PC 18:0_13:0

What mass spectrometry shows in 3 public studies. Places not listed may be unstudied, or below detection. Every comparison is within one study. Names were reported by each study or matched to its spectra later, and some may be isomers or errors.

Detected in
superior frontal grey matter (Homo sapiens); 1 study
superior frontal white matter (Homo sapiens); 1 study
superior parietal grey matter (Homo sapiens); 1 study
superior parietal white matter (Homo sapiens); 1 study
MIA PaCa-2 cells (Homo sapiens); 1 study
liver (Mus musculus); 1 study